VIT_15s0046g03670 Malic enzyme in Vitis vinifera [D7UC26]

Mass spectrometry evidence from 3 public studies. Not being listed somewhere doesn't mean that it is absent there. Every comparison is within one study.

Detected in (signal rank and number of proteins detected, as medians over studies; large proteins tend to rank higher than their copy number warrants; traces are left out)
leaf petiole (Vitis vinifera with Grapevine red blotch virus): no. 370 of 4000 (1 study)
berry skin: no. 190 of 1000 (1 study)
berry skin (Vitis vinifera with Vitis berlandieri with Vitis riparia): no. 190 of 1000 (1 study)
berry skin (Vitis vinifera with Vitis labrusca): no. 170 of 820 (1 study)
leaf (Vitis vinifera with Grapevine red blotch virus): no. 370 of 3000 (1 study)
leaf: no. 360 of 2900 (1 study)
leaf petiole: no. 430 of 3900 (1 study)
young leaf: no. 430 of 2400 (1 study)
young leaf (Vitis vinifera with Grapevine red blotch virus): no. 450 of 2400 (1 study)
berry mesocarp: no. 600 of 1400 (1 study)

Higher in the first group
post-veraison vs pre-veraison — berry mesocarp of Niagara Rosada grapevine — 1.7x (n=3)
post-veraison vs veraison — berry mesocarp of Niagara Rosada grapevine — 1.6x (n=3)